== Pyruvate kinase PKLR (Pklr) in Mus musculus ==

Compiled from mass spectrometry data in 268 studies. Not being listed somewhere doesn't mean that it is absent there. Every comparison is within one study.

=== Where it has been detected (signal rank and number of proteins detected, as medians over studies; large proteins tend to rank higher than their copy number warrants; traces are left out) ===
reticulocytes: rank 67 of 2000 (1 study)
Th17 cells: rank 150 of 3100 (1 study)
liver: rank 190 of 4500 (97 studies, middle half 130 to 310)
intestinal organoids: rank 210 of 4600 (3 studies, 160 to 460)
jejunum: rank 400 of 4500 (4 studies, 220 to 450)
small intestine epithelium: rank 390 of 4200 (2 studies, 270 to 500)
hepatocytes: rank 380 of 3600 (6 studies, 170 to 1100)
preCFU-E bone marrow progenitors: rank 430 of 4400 (1 study)
intestine: rank 540 of 6000 (4 studies, 150 to 1100)
Paneth cells: rank 480 of 4600 (1 study)
Paneth cells (Mus musculus with Salmonella enterica): rank 480 of 4600 (1 study)
hematopoietic progenitor cells: rank 580 of 6600 (1 study)
distal colon: rank 570 of 6000 (1 study)
proximal colon: rank 570 of 5900 (1 study)
primary hepatocytes: rank 520 of 4900 (2 studies, 330 to 720)
cardiomyocytes: rank 580 of 5500 (1 study)
Renca cells: rank 240 of 920 (1 study)
pancreatic cancer cells: rank 700 of 7100 (1 study)
small intestine: rank 680 of 6000 (2 studies, 440 to 920)
AML12 cells: rank 630 of 4100 (3 studies, 590 to 1400)
reprogrammed hepatocytes: rank 610 of 3800 (1 study)
nucleus pulposus: rank 710 of 4300 (1 study)
J774A.1 cells (Mus musculus with Mycobacterium smegmatis): rank 240 of 390 (1 study)
urine: rank 300 of 580 (1 study)
IMG microglial cells: rank 1100 of 8100 (1 study)
glomerulus: rank 1100 of 7200 (2 studies, 650 to 1600)
spleen: rank 1100 of 7000 (10 studies, middle half 690 to 1600)
blood plasma: rank 560 of 1700 (2 studies, 230 to 880)
bone marrow: rank 950 of 4400 (4 studies, 590 to 1200)
colonic mucus: rank 560 of 1500 (1 study)
J774A.1 cells: rank 300 of 430 (1 study)
large intestine: rank 1200 of 7300 (1 study)
femur: rank 1300 of 6200 (1 study)
kidney (Mus musculus with Mouse kidney parvovirus): rank 760 of 2100 (1 study)
colon tuft cells: rank 480 of 830 (1 study)
ileum: rank 680 of 1600 (3 studies, 320 to 920)
Hepa 1-6 cells: rank 1500 of 7800 (1 study)
colon enterocytes: rank 710 of 1500 (1 study)
colon epithelial cells: rank 1500 of 6800 (3 studies, 820 to 1900)
forearm bone: rank 1500 of 6400 (1 study)
right atrium: rank 1400 of 5500 (2 studies, 850 to 1900)
cecum: rank 1200 of 4200 (1 study)
kidney: rank 1400 of 5100 (23 studies, middle half 1000 to 1500)
pelvis: rank 1500 of 6100 (1 study)
colon: rank 1200 of 3700 (10 studies, middle half 970 to 1300)
iKras PDAC cells: rank 1400 of 5100 (1 study)
MIN6 cells: rank 1900 of 8300 (1 study)
calvaria: rank 1400 of 4600 (1 study)
colon secretory progenitor cells: rank 700 of 1100 (1 study)
rod photoreceptors: rank 680 of 1100 (1 study)
Pfa1 embryonic fibroblasts: rank 930 of 1900 (1 study)
intestinal epithelial cells: rank 1800 of 7300 (1 study)
epididymal white adipose tissue: rank 1700 of 6200 (3 studies, 1700 to 3900)
ileum (Mus musculus with Schistosoma mansoni): rank 720 of 1100 (1 study)
neuroblastoma tumor: rank 2000 of 8200 (2 studies)
colon absorptive progenitor cells: rank 920 of 1600 (1 study)
kidney tubules: rank 1800 of 6100 (2 studies, 1600 to 1900)
lineage-negative bone marrow cells: rank 1500 of 4000 (1 study)
colon crypt stem cells: rank 950 of 1600 (1 study)
intestinal crypts: rank 1500 of 3800 (2 studies, 940 to 2000)
kidney cortex: rank 1000 of 1800 (1 study)
abscess interface (Mus musculus with Staphylococcus aureus): rank 1200 of 2200 (1 study)
pancreatic islets: rank 2000 of 5900 (5 studies, 1100 to 2500)
colon (Mus musculus with Citrobacter rodentium): rank 1800 of 4700 (1 study)
adipose tissue: rank 2200 of 6500 (1 study)
colon epithelium (Mus musculus with Citrobacter rodentium): rank 2200 of 6300 (1 study)
pancreas: rank 2400 of 7400 (2 studies, 2100 to 2800)
right ventricle: rank 1900 of 4600 (3 studies, 1200 to 3000)
heart: rank 2000 of 5000 (8 studies, middle half 1200 to 2800)
posterior presomitic mesoderm: rank 2500 of 7400 (1 study)
liver sinusoidal endothelial cells: rank 2400 of 6500 (1 study)
lung: rank 2400 of 6300 (13 studies, middle half 1400 to 2800)
lung adenocarcinoma cells: rank 2300 of 5500 (1 study)
stomach: rank 2700 of 7700 (3 studies, 2100 to 4300)
fetal liver HSPCs: rank 1800 of 3300 (1 study)
frontal cortex: rank 2000 of 4200 (1 study)
quadriceps muscle: rank 1800 of 3100 (1 study)
cytotoxic T cells: rank 2700 of 6800 (2 studies, 2600 to 2900)
T cells: rank 2900 of 7400 (1 study)
left atrium: rank 2500 of 5300 (2 studies, 2400 to 2700)
blood basophils: rank 2200 of 3700 (1 study)
lens: rank 2000 of 3200 (1 study)
heart left ventricle: rank 2600 of 5100 (1 study)
left ventricle: rank 2600 of 4800 (4 studies, 1100 to 3200)
anterior presomitic mesoderm: rank 3200 of 7500 (1 study)
gastric epithelial cells: rank 2500 of 4400 (1 study)
somites: rank 3300 of 7500 (1 study)
cortical GFP-negative cells: rank 2400 of 3900 (2 studies, 1900 to 2900)
pancreatic epithelial cells: rank 2900 of 5400 (1 study)
preMegE bone marrow progenitors: rank 2800 of 4200 (1 study)
gonadal adipose tissue: rank 3400 of 6400 (1 study)
subcutaneous adipose tissue: rank 3400 of 6200 (2 studies, 2500 to 4300)
pancreatic cancer organoids: rank 3100 of 5100 (1 study)
brown adipose tissue: rank 2900 of 4600 (5 studies, 720 to 4700)
CD8+ T cells: rank 4100 of 7900 (1 study)
astrocytes: rank 3600 of 6100 (1 study)
diaphragm: rank 3600 of 6100 (1 study)
visceral adipose tissue: rank 4500 of 8700 (1 study)
preosteoclasts: rank 3600 of 5600 (1 study)
testis: rank 4100 of 7200 (1 study)
blood progenitor cells: rank 4400 of 8300 (1 study)
kidney glomerulus: rank 4700 of 8800 (1 study)
subcutaneous white adipose tissue: rank 4000 of 6100 (3 studies, 3100 to 4000)
NIH-3T3 cells: rank 4600 of 6800 (1 study)

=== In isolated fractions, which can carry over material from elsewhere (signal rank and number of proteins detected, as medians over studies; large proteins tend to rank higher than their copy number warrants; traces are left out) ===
liver, post-nuclear supernatant: rank 42 of 3800 (1 study)
intestinal organoids, mitochondria: rank 64 of 2700 (1 study)
liver, extracellular vesicles: rank 48 of 1400 (1 study)
cultured cancer cell lines, extracellular vesicles: rank 55 of 1400 (1 study)
Melan-A cells, extracellular vesicles: rank 45 of 830 (1 study)
liver, cytoplasm: rank 170 of 6600 (1 study)
liver, membranes: rank 140 of 3500 (1 study)
striatum, synaptosomes: rank 280 of 7800 (1 study)
liver, extracellular matrix: rank 200 of 2800 (1 study)
liver, nuclear extract: rank 460 of 6500 (1 study)
hepatocytes, culture medium: rank 220 of 1400 (1 study)
small intestine, extracellular vesicles: rank 180 of 900 (1 study)
mesothelial cells, cytosol: rank 400 of 4200 (1 study)
hepatic stellate cells, cytosol: rank 380 of 3100 (1 study)
primary hepatocytes, culture medium: rank 430 of 2900 (1 study)
liver, mitochondria: rank 470 of 1900 (2 studies, 190 to 760)
intestine, integral membranes: rank 520 of 1900 (1 study)
small intestinal epithelial cells, cytosol: rank 930 of 4900 (1 study)
cancer-associated fibroblasts, culture medium: rank 800 of 3400 (1 study)
primary hepatocytes, insoluble fraction: rank 640 of 2200 (1 study)

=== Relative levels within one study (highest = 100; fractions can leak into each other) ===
liver 100, kidney 12, brain 8
kidney 100, lung 46
liver 100, kidney 14, brain 9
liver 100, spleen 30, bone marrow 27, small intestine 23, down to brain 2

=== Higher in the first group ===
4 weeks vs 1 week of age [brain of C57BL/6J mice]: 2.8x (n=9)
FOXK1 overexpression vs empty vector, non-stimulated [primary CD4+ T cells from mice transduced with a Foxk1 vector vs primary CD4+ T cells from mice transduced with an empty vector]: 2.1x (n=4)
germ-free vs conventional microbiota [cecum of adult female C57BL/6J mice]: 1.8x (n=7)
Usp30 knockout vs wild type, IL-2 maintained [in vitro activated cytotoxic T lymphocytes from mouse, maintained in IL-2]: 2x (n=4)
Clpp knockout plus Lonp1 knockdown vs control [immortalized mouse embryonic fibroblasts]: 1.7x (n=3)
Lonp1 siRNA knockdown vs non-targeting siRNA, both in Clpp knockout cells [immortalized mouse embryonic fibroblasts]: 1.7x (n=3)
catalytic-mutant LSD1 (A540E/K662A) rescue vs Lsd1 knockout [mouse CCE embryonic stem cells]: 1.4x (n=4)
differentiated enterocyte-like state (Wnt inhibition with IWP-2) vs crypt-like state (Wnt stimulation with CHIR99021) [mini-gut organoids grown from mouse Lgr5+ intestinal stem cells in Matrigel]: 6.5x (n=3)
differentiated enterocyte-like state (Wnt inhibition with IWP-2) vs crypt-like state (Wnt stimulation with CHIR99021) [culture medium of mini-gut organoids grown from mouse Lgr5+ intestinal stem cells]: 2.2x (n=2)
differentiated (Wnt inhibition, IWP-2) vs crypt-like (Wnt stimulation, CHIR99021) [mini-gut organoids grown in Matrigel from mouse Lgr5+ intestinal stem cells]: 6.5x (n=3)
unilateral ureteral obstruction vs sham operation [kidney of adult mice]: 2.2x (n=5)
potassium-deficient diet vs normal diet [kidney of wild-type mice]: 6.2x (n=3)
ischemia-reperfusion injury vs sham, both on methionine-deprived diet [kidney of male mice]: 1.8x (n=3)
postnatal day 30 vs postnatal day 1, wild type [whole lenses of postnatal day 30 C57BL/6J mice vs whole lenses of postnatal day 1 C57BL/6J mice]: 1.7x (n=3)
Slc6a6 (TauT) knockout vs wild type [Lin-negative leukemia stem cells sorted from spleens of leukemic mice]: 2.5x (n=5)
NPLC0393 vs no NPLC0393, both with CCl4 [liver of male C57BL/6 mice]: 1.7x (n=3)
4 weeks vs 1 week of age [liver of C57BL/6J mice]: 2.2x (n=10)
high-fat diet vs regular chow diet, 3 months [liver of Ldlr-deficient mice]: 1.8x (n=6)
high-fat diet vs regular chow diet, 6 months [liver of Ldlr-deficient mice]: 1.7x (n=6)
postnatal day 15 vs day 10 [oocytes isolated from mouse ovaries]: 2x (n=6)
24 h 2D culture of primary hepatocytes vs whole liver [primary hepatocytes isolated from liver of adult male C57BL/6NTac mice and 2D-cultured vs liver of adult male C57BL/6NTac mice]: 1.6x (n=8)
IFN-γ and LPS (24 h) vs untreated [mouse RAW264.7 macrophage cell line]: 2.5x (n=3, technical repeats)

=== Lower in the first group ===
GATA-2 -77 enhancer mutant vs wild type [FACS-sorted blood progenitor cells from mice]: 8.5x (n=3)
adenine-induced chronic kidney disease vs control diet, both vehicle-treated [tibial bone marrow of adult male C57BL/6JCrl mice]: 1.6x (n=5)
wild-type C. rodentium-attached cells (6 dpi) vs uninfected [EpCAM+ colonic epithelial cells sorted from distal colon of C57BL/6 mice]: 3x (n=3)
CRM12 C. rodentium-attached cells (6 dpi) vs uninfected [EpCAM+ colonic epithelial cells sorted from distal colon of C57BL/6 mice]: 2.7x (n=3)
C. rodentium-attached vs non-attached cells, CRM12 infection at 6 dpi [EpCAM+ colonic epithelial cells sorted from distal colon of C57BL/6 mice]: 1.4x (n=3)
Usp30 knockout vs wild type, both restimulated with anti-CD3 for 4.5 h plus cycloheximide [in vitro activated cytotoxic T lymphocytes from mouse, maintained in IL-2]: 1.8x (n=4)
added Akkermansia muciniphila vs Bacteroides caecimuris alone, in Hsp60-deleted mice [feces of gnotobiotic mice colonized with Bacteroides caecimuris]: 20x (n=6)
Taz knockout vs wild type, both on regular chow [heart of mice fed regular chow or nicotinamide riboside chow]: 2.4x (n=6)
wild-type Citrobacter rodentium infection vs uninfected [intestinal epithelial cells isolated from the colon of mice]: 1.6x (n=2)
Keap1 knockdown vs wild type [mitochondria-enriched fractions from early-passage intestinal organoids of C57BL/6 mice]: 2.4x (n=3)
postnatal day 1 vs embryonic day 15.5, wild type [whole lenses of postnatal day 1 C57BL/6J mice vs whole lenses of embryonic day 15.5 C57BL/6J mice]: 1.6x (n=3)
DEN-induced tumor vs saline-treated liver [mitochondria isolated from liver of adult C3H/HeJ mice]: 3.4x (n=8)
Apc/Smad4 intestinal cancer cachexia vs wild-type littermates, females [liver of C57BL/6N-background mice]: 1.6x (n=2)
Apc/Smad4 intestinal cancer cachexia vs wild-type littermates, males [liver of C57BL/6N-background mice]: 1.7x (n=2)
SEKI melanoma xenograft cachexia vs tumour-free controls, females [liver of BALB/c nude mice]: 1.3x (n=2)
CDAHFD vs regular chow [liver of mice]: 1.9x (n=6)
MYC-driven hepatocellular carcinoma (MYC on) vs normal liver (MYC off) [liver of LAP-tTA/tetO-MYC mice]: 3.6x (n=9)
IMT vs vehicle, both on a high-fat diet [liver tissue of adult male C57BL/6N mice on a high-fat diet]: 2.1x (n=3)
high-fat diet alternating with ketogenic diet vs high-fat diet alone [liver of adult male C57BL/6J mice]: 3.2x (n=2)
hepatocyte Tsc1 knockout with RagA GTP vs wild type [livers of adult female mice after 24 h fasting]: 2.9x (n=4)
high-fat diet with ethanol in drinking water vs untreated [peptidisc membrane protein library from liver of mice]: 2.4x (n=3)
liver-specific Lonp1 knockout vs wild type [liver of mice]: 3.2x (n=3)
cold (5 °C) vs thermoneutral (30 °C), 3 weeks [liver of male C57BL/6J mice]: 2.5x (n=8)
long-acting glucagon analogue vs vehicle, chow diet [liver of mice]: 3.6x (n=4)
high-fat diet vs low-fat diet [liver of mice]: 1.9x (n=5)
bleomycin-induced fibrosis at day 28 vs healthy day 0 [lung tissue of mice]: 1.8x (n=4)
Pkp2 conditional knockout vs control [right ventricle of mice]: 1.8x (n=5)
4 weeks vs 1 week of age [spleen of C57BL/6J mice]: 2.2x (n=10)
8 weeks vs 4 weeks of age [spleen of C57BL/6J mice]: 2.4x (n=10)

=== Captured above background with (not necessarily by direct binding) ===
wild-type Cplx4 peptide pull-down vs SNARE-binding-deficient mutant Cplx4 peptide pull-down [Cplx4 peptide affinity purifications from detergent extracts of adult mouse retina]: 3.1x (n=6, technical repeats)

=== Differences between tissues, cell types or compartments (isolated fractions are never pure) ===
abscess interface vs cortex, 10 days post infection [Mus musculus]: 8.8x lower (n=2)
GFP-positive interneurons vs GFP-negative cells, both sham [Mus musculus]: 1.9x higher (n=6)
kidney vs brain [Mus musculus]: 1.5x higher (n=2)
kidney vs liver, ZT4 [Mus musculus nuclear extract]: 17x lower (n=3)
kidney vs liver, ZT7 [Mus musculus nuclear extract]: 15x lower (n=3)
kidney vs liver, ZT10 [Mus musculus nuclear extract]: 11x lower (n=3)
left atrium vs left ventricle [heart tissue of mice]: 2.7x higher (n=3)
Lgr5-high cells vs Lgr5-low cells [Mus musculus]: 2x lower (n=12)
lobule layer 8 vs lobule layer 1 [hepatocytes sorted by CD73 and E-cadherin from mouse liver]: 2.3x higher (n=5)
liver vs brain [Mus musculus]: 12x higher (n=2)
liver vs brain [Mus musculus]: 11x higher (n=2)
lung vs kidney [Mus musculus]: 2.4x lower (n=3)
lung vs liver [Mus musculus membranes]: 13x lower (n=3)
lung vs liver, ZT7 [Mus musculus nuclear extract]: 17x lower (n=3)
lung vs liver, ZT10 [Mus musculus nuclear extract]: 44x lower (n=3)
preCFU-E vs preMegE, both wild type [Mus musculus]: 21x higher (n=3)
right atrium vs right ventricle [heart tissue of mice]: 2.9x higher (n=3)

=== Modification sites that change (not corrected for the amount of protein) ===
S292 phosphorylation (P53657): long-acting glucagon analogue vs vehicle, chow diet [liver of mice]: 1.8x higher (n=4)